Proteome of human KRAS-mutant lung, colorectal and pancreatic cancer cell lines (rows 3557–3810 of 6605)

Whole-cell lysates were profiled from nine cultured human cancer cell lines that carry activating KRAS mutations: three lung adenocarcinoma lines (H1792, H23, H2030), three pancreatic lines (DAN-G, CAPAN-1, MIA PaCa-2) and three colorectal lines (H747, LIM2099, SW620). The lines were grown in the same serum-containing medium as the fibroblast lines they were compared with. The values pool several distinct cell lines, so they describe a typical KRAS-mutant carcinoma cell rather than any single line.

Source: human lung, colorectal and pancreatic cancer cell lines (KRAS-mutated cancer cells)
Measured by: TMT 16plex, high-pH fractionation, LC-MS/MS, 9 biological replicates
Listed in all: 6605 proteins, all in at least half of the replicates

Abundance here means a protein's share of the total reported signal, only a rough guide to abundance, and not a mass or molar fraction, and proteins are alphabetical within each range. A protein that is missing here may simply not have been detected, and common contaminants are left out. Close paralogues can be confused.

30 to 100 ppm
gene	accession	protein
AAMDC	Q9H7C9	Mth938 domain-containing protein
ABCA1	O95477	Phospholipid-transporting ATPase ABCA1
ACSF3	Q4G176	Malonate--CoA ligase ACSF3, mitochondrial
ACTC1	P68032	Actin, alpha cardiac muscle 1
ACYP1	P07311	Acylphosphatase-1
ADGRF1	Q5T601	Adhesion G-protein coupled receptor F1
ADISSP	Q9GZN8	Adipose-secreted signaling protein
AGTRAP	Q6RW13	Type-1 angiotensin II receptor-associated protein
AIFM2	Q9BRQ8	Ferroptosis suppressor protein 1
AKR1B10	O60218	Aldo-keto reductase family 1 member B10
ANKRD50	Q9ULJ7	Ankyrin repeat domain-containing protein 50
ARFIP2	P53365	Arfaptin-2
ARHGEF18	Q6ZSZ5	Rho guanine nucleotide exchange factor 18
ARID2	Q68CP9	AT-rich interactive domain-containing protein 2
ARMH3	Q5T2E6	Armadillo-like helical domain-containing protein 3
ATF7IP	Q6VMQ6	Activating transcription factor 7-interacting protein 1
ATG4B	Q9Y4P1	Cysteine protease ATG4B
ATP2B4	P23634	Plasma membrane calcium-transporting ATPase 4
ATP5F1EP2	Q5VTU8	ATP synthase subunit epsilon-like protein, mitochondrial
B3GLCT	Q6Y288	Beta-1,3-glucosyltransferase
BCAR3	O75815	Breast cancer anti-estrogen resistance protein 3
BCKDK	O14874	Branched-chain alpha-ketoacid dehydrogenase kinase
BET1	O15155	BET1 homolog
BRD8	Q9H0E9	Bromodomain-containing protein 8
C8orf33	Q9H7E9	UPF0488 protein C8orf33
CAAP1	Q9H8G2	Caspase activity and apoptosis inhibitor 1
CALCOCO1	Q9P1Z2	Calcium-binding and coiled-coil domain-containing protein 1
CANT1	Q8WVQ1	Soluble calcium-activated nucleotidase 1
CASP4	P49662	Caspase-4
CASP6	P55212	Caspase-6
CCDC12	Q8WUD4	Coiled-coil domain-containing protein 12
CCDC86	Q9H6F5	Coiled-coil domain-containing protein 86
CCDC90B	Q9GZT6	Coiled-coil domain-containing protein 90B, mitochondrial
CCNL2	Q96S94	Cyclin-L2
CDK5RAP1	Q96SZ6	Mitochondrial tRNA methylthiotransferase CDK5RAP1
CDYL	Q9Y232	Chromodomain Y-like protein
CEP43	O95684	Centrosomal protein 43
CFAP20	Q9Y6A4	Cilia- and flagella-associated protein 20
CHKA	P35790	Choline kinase alpha
CHTOP	Q9Y3Y2	Chromatin target of PRMT1 protein
CISD1	Q9NZ45	CDGSH iron-sulfur domain-containing protein 1
CKB	P12277	Creatine kinase B-type
COLGALT2	Q8IYK4	Procollagen galactosyltransferase 2
COMMD2	Q86X83	COMM domain-containing protein 2
CPS1	P31327	Carbamoyl-phosphate synthase [ammonia], mitochondrial
CRIP2	P52943	Cysteine-rich protein 2
CST3	P01034	Cystatin-C
DDA1	Q9BW61	DET1- and DDB1-associated protein 1
DDHD1	Q8NEL9	Phospholipase DDHD1
DEGS1	O15121	Sphingolipid delta(4)-desaturase DES1
DGKA	P23743	Diacylglycerol kinase alpha
DGLUCY	Q7Z3D6	D-glutamate cyclase, mitochondrial
DNAJC16	Q9Y2G8	DnaJ homolog subfamily C member 16
DPAGT1	Q9H3H5	UDP-N-acetylglucosamine--dolichyl-phosphate N-acetylglucosaminephosphotransferase
EEF1AKMT4	P0DPD7	EEF1A lysine methyltransferase 4
EFR3A	Q14156	Protein EFR3 homolog A
EIF4E2	O60573	Eukaryotic translation initiation factor 4E type 2
EML3	Q32P44	Echinoderm microtubule-associated protein-like 3
EMSY	Q7Z589	BRCA2-interacting transcriptional repressor EMSY
ERAP2	Q6P179	Endoplasmic reticulum aminopeptidase 2
ERCC3	P19447	General transcription and DNA repair factor IIH helicase/translocase subunit XPB
ERGIC1	Q969X5	Endoplasmic reticulum-Golgi intermediate compartment protein 1
EXT2	Q93063	Exostosin-2
F3	P13726	Tissue factor
FANCD2	Q9BXW9	Fanconi anemia group D2 protein
FBLIM1	Q8WUP2	Filamin-binding LIM protein 1
FBXL18	Q96ME1	F-box/LRR-repeat protein 18
FHIP1B	Q8N612	FHF complex subunit HOOK-interacting protein 1B
FHL2	Q14192	Four and a half LIM domains protein 2
FNDC3A	Q9Y2H6	Fibronectin type-III domain-containing protein 3A
FNDC3B	Q53EP0	Fibronectin type III domain-containing protein 3B
FTL	P02792	Ferritin light chain
GALNT1	Q10472	Polypeptide N-acetylgalactosaminyltransferase 1
GBP2	P32456	Guanylate-binding protein 2
GHDC	Q8N2G8	GH3 domain-containing protein
GIT1	Q9Y2X7	ARF GTPase-activating protein GIT1
GLA	P06280	Alpha-galactosidase A
GLUL	P15104	Glutamine synthetase
GMEB2	Q9UKD1	Glucocorticoid modulatory element-binding protein 2
GNB1L	Q9BYB4	Guanine nucleotide-binding protein subunit beta-like protein 1
GOLM1	Q8NBJ4	Golgi membrane protein 1
GPAA1	O43292	GPI-anchor transamidase component GPAA1
GPN3	Q9UHW5	GPN-loop GTPase 3
H3-3A	P84243	Histone H3.3
HAX1	O00165	HCLS1-associated protein X-1
HDAC4	P56524	Histone deacetylase 4
HDDC2	Q7Z4H3	5'-deoxynucleotidase HDDC2
HMG20A	Q9NP66	High mobility group protein 20A
HS1BP3	Q53T59	HCLS1-binding protein 3
HSBP1	O75506	Heat shock factor-binding protein 1
HSF1	Q00613	Heat shock factor protein 1
HUS1	O60921	Checkpoint protein HUS1
HYCC1	Q9BYI3	Hyccin
IRF2BP2	Q7Z5L9	Interferon regulatory factor 2-binding protein 2
IRF2BPL	Q9H1B7	Probable E3 ubiquitin-protein ligase IRF2BPL
JUNB	P17275	Transcription factor JunB
KIAA1143	Q96AT1	Uncharacterized protein KIAA1143
KIDINS220	Q9ULH0	Kinase D-interacting substrate of 220 kDa
KIF13B	Q9NQT8	Kinesin-like protein KIF13B
KLC4	Q9NSK0	Kinesin light chain 4
KNL1	Q8NG31	Outer kinetochore KNL1 complex subunit KNL1
LDLR	P01130	Low-density lipoprotein receptor
LENG8	Q96PV6	Leukocyte receptor cluster member 8
LIG4	P49917	DNA ligase 4
LIMD1	Q9UGP4	LIM domain-containing protein 1
LMCD1	Q9NZU5	LIM and cysteine-rich domains protein 1
LPCAT3	Q6P1A2	Lysophospholipid acyltransferase 5
LRRC20	Q8TCA0	Leucine-rich repeat-containing protein 20
LSM14A	Q8ND56	Protein LSM14 homolog A
LSM8	O95777	U6 snRNA-associated Sm-like protein LSm8
MAP7	Q14244	Ensconsin
MAPK13	O15264	Mitogen-activated protein kinase 13
MBNL1	Q9NR56	Muscleblind-like protein 1
MCAT	Q8IVS2	Malonyl-CoA-acyl carrier protein transacylase, mitochondrial
MCEE	Q96PE7	Methylmalonyl-CoA epimerase, mitochondrial
MED17	Q9NVC6	Mediator of RNA polymerase II transcription subunit 17
MED27	Q6P2C8	Mediator of RNA polymerase II transcription subunit 27
METTL16	Q86W50	RNA N(6)-adenosine-methyltransferase METTL16
MFN1	Q8IWA4	Mitofusin-1
MIEN1	Q9BRT3	Migration and invasion enhancer 1
MLYCD	O95822	Malonyl-CoA decarboxylase, mitochondrial
MPG	P29372	DNA-3-methyladenine glycosylase
MRM3	Q9HC36	rRNA methyltransferase 3, mitochondrial
MRPL20	Q9BYC9	Large ribosomal subunit protein bL20m
MRPL30	Q8TCC3	Large ribosomal subunit protein uL30m
MRPL48	Q96GC5	Large ribosomal subunit protein mL48
MRPL51	Q4U2R6	Large ribosomal subunit protein mL51
MRPL9	Q9BYD2	Large ribosomal subunit protein bL9m
MTG1	Q9BT17	Mitochondrial ribosome-associated GTPase 1
MTRR	Q9UBK8	Methionine synthase reductase
MYO10	Q9HD67	Unconventional myosin-X
NACC1	Q96RE7	Nucleus accumbens-associated protein 1
NCDN	Q9UBB6	Neurochondrin
NHEJ1	Q9H9Q4	Non-homologous end-joining factor 1
NIPBL	Q6KC79	Nipped-B-like protein
NMES1	Q9C002	Normal mucosa of esophagus-specific gene 1 protein
NOL3	O60936	Nucleolar protein 3
NPTN	Q9Y639	Neuroplastin
NR2C2AP	Q86WQ0	Nuclear receptor 2C2-associated protein
NUDCD2	Q8WVJ2	NudC domain-containing protein 2
NUP43	Q8NFH3	Nucleoporin Nup43
OTULIN	Q96BN8	Ubiquitin thioesterase otulin
PANX1	Q96RD7	Pannexin-1
PAPOLG	Q9BWT3	Poly(A) polymerase gamma
PARVB	Q9HBI1	Beta-parvin
PCCB	P05166	Propionyl-CoA carboxylase beta chain, mitochondrial
PDPK1	O15530	3-phosphoinositide-dependent protein kinase 1
PDPR	Q8NCN5	Pyruvate dehydrogenase phosphatase regulatory subunit, mitochondrial
PEF1	Q9UBV8	Peflin
PEX3	P56589	Peroxisomal biogenesis factor 3
PHF5A	Q7RTV0	PHD finger-like domain-containing protein 5A
PI4K2B	Q8TCG2	Phosphatidylinositol 4-kinase type 2-beta
PI4KA	P42356	Phosphatidylinositol 4-kinase alpha
PKP2	Q99959	Plakophilin-2
PLBD1	Q6P4A8	Phospholipase B-like 1
PLD3	Q8IV08	5'-3' exonuclease PLD3
POGLUT1	Q8NBL1	Protein O-glucosyltransferase 1
POLB	P06746	DNA polymerase beta
POLG	P54098	DNA polymerase subunit gamma-1
POLR2H	P52434	DNA-directed RNA polymerases I, II, and III subunit RPABC3
POLR3B	Q9NW08	DNA-directed RNA polymerase III subunit RPC2
POLR3C	Q9BUI4	DNA-directed RNA polymerase III subunit RPC3
PPIL2	Q13356	RING-type E3 ubiquitin-protein ligase PPIL2
PPM1F	P49593	Protein phosphatase 1F
PRPF18	Q99633	Pre-mRNA-splicing factor 18
PSMG3	Q9BT73	Proteasome assembly chaperone 3
PTMA	P06454	Prothymosin alpha
PTTG1IP	P53801	Pituitary tumor-transforming gene 1 protein-interacting protein
PURA	Q00577	Transcriptional activator protein Pur-alpha
QTRT2	Q9H974	Queuine tRNA-ribosyltransferase accessory subunit 2
RAB5B	P61020	Ras-related protein Rab-5B
RBCK1	Q9BYM8	RanBP-type and C3HC4-type zinc finger-containing protein 1
RBM3	P98179	RNA-binding protein 3
RBM33	Q96EV2	RNA-binding protein 33
REPS1	Q96D71	RalBP1-associated Eps domain-containing protein 1
RER1	O15258	Protein RER1
RNF114	Q9Y508	E3 ubiquitin-protein ligase RNF114
RNF25	Q96BH1	E3 ubiquitin-protein ligase RNF25
RPIA	P49247	Ribose-5-phosphate isomerase
RPP40	O75818	Ribonuclease P protein subunit p40
RRAGA	Q7L523	Ras-related GTP-binding protein A
RRP7A	Q9Y3A4	Ribosomal RNA-processing protein 7 homolog A
RRP9	O43818	U3 small nucleolar RNA-interacting protein 2
RSRC2	Q7L4I2	Arginine/serine-rich coiled-coil protein 2
RWDD1	Q9H446	RWD domain-containing protein 1
SCAF4	O95104	SR-related and CTD-associated factor 4
SCAMP1	O15126	Secretory carrier-associated membrane protein 1
SCYL2	Q6P3W7	SCY1-like protein 2
SEC61B	P60468	Protein transport protein Sec61 subunit beta
SECISBP2L	Q93073	Selenocysteine insertion sequence-binding protein 2-like
SELENON	Q9NZV5	Selenoprotein N
SENP3	Q9H4L4	Sentrin-specific protease 3
SIAE	Q9HAT2	Sialate O-acetylesterase
SIRT2	Q8IXJ6	NAD-dependent protein deacetylase sirtuin-2
SIRT5	Q9NXA8	NAD-dependent protein deacylase sirtuin-5, mitochondrial
SIRT6	Q8N6T7	NAD-dependent protein deacylase sirtuin-6
SLC12A4	Q9UP95	Solute carrier family 12 member 4
SLC16A1	P53985	Monocarboxylate transporter 1
SLC25A46	Q96AG3	Mitochondrial outer membrane protein SLC25A46
SLC30A1	Q9Y6M5	Proton-coupled zinc antiporter SLC30A1
SMARCAD1	Q9H4L7	SWI/SNF-related matrix-associated actin-dependent regulator of chromatin subfamily A containing DEAD/H box 1
SMARCD1	Q96GM5	SWI/SNF-related matrix-associated actin-dependent regulator of chromatin subfamily D member 1
SMG9	Q9H0W8	Nonsense-mediated mRNA decay factor SMG9
SNX33	Q8WV41	Sorting nexin-33
SORBS3	O60504	Vinexin
SPCS3	P61009	Signal peptidase complex subunit 3
SPIN1	Q9Y657	Spindlin-1
SPNS1	Q9H2V7	Protein spinster homolog 1
SPTY2D1	Q68D10	Protein SPT2 homolog
SRGAP2	O75044	SLIT-ROBO Rho GTPase-activating protein 2
SRPK2	P78362	SRSF protein kinase 2
SRSF6	Q13247	Serine/arginine-rich splicing factor 6
STAMBP	O95630	STAM-binding protein
STAP2	Q9UGK3	Signal-transducing adaptor protein 2
STAT5B	P51692	Signal transducer and activator of transcription 5B
STOM	P27105	Stomatin
SYNM	O15061	Synemin
SYTL4	Q96C24	Synaptotagmin-like protein 4
TACSTD2	P09758	Tumor-associated calcium signal transducer 2
TAX1BP1	Q86VP1	Tax1-binding protein 1
TBCEL	Q5QJ74	Tubulin-specific chaperone cofactor E-like protein
TDRD7	Q8NHU6	Tudor domain-containing protein 7
TEP1	Q99973	Telomerase protein component 1
TFCP2	Q12800	Alpha-globin transcription factor CP2
TIMMDC1	Q9NPL8	Complex I assembly factor TIMMDC1, mitochondrial
TJAP1	Q5JTD0	Tight junction-associated protein 1
TMEM205	Q6UW68	Transmembrane protein 205
TNRC6B	Q9UPQ9	Trinucleotide repeat-containing gene 6B protein
TOMM20	Q15388	Mitochondrial import receptor subunit TOM20 homolog
TPBG	Q13641	Trophoblast glycoprotein
TRAPPC2L	Q9UL33	Trafficking protein particle complex subunit 2-like protein
TRMT61A	Q96FX7	tRNA (adenine(58)-N(1))-methyltransferase catalytic subunit TRMT61A
TRUB1	Q8WWH5	Pseudouridylate synthase TRUB1
TSC22D4	Q9Y3Q8	TSC22 domain family protein 4
TTC19	Q6DKK2	Tetratricopeptide repeat protein 19, mitochondrial
TTC5	Q8N0Z6	Tetratricopeptide repeat protein 5
TUBG1	P23258	Tubulin gamma-1 chain
TUT1	Q9H6E5	Speckle targeted PIP5K1A-regulated poly(A) polymerase
UBE2V2	Q15819	Ubiquitin-conjugating enzyme E2 variant 2
UBQLN2	Q9UHD9	Ubiquilin-2
UGT8	Q16880	2-hydroxyacylsphingosine 1-beta-galactosyltransferase
VMA21	Q3ZAQ7	Vacuolar ATPase assembly integral membrane protein VMA21
VPS26B	Q4G0F5	Vacuolar protein sorting-associated protein 26B
VPS36	Q86VN1	Vacuolar protein-sorting-associated protein 36
VPS37B	Q9H9H4	Vacuolar protein sorting-associated protein 37B
VPS51	Q9UID3	Vacuolar protein sorting-associated protein 51 homolog
VPS52	Q8N1B4	Vacuolar protein sorting-associated protein 52 homolog
WDR4	P57081	tRNA (guanine-N(7)-)-methyltransferase non-catalytic subunit WDR4
WRAP53	Q9BUR4	Telomerase Cajal body protein 1
XPC	Q01831	DNA repair protein complementing XP-C cells
XRCC4	Q13426	DNA repair protein XRCC4
YIPF4	Q9BSR8	Protein YIPF4
YTHDC1	Q96MU7	YTH domain-containing protein 1
YY1	P25490	Transcriptional repressor protein YY1